Title: RNA helicase (Ddx28) in Rattus norvegicus

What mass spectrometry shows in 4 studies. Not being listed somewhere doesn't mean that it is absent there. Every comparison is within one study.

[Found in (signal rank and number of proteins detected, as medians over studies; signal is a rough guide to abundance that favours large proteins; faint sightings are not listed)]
  heart	rank 3900 of 6700 (1 study)
  frontal cortex	rank 4300 of 6700 (1 study)
  INS-1E cells	rank 6600 of 10000 (1 study)

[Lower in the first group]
  3 days of differentiation vs undifferentiated myoblasts [membrane-enriched fraction of rat L6 myoblast cell line differentiated into myotubes]: 1.4x (n=3)

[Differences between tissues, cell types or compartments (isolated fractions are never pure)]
  membrane fraction vs total lysate [Rattus norvegicus INS-1E cells]: 2.1x higher (n=3)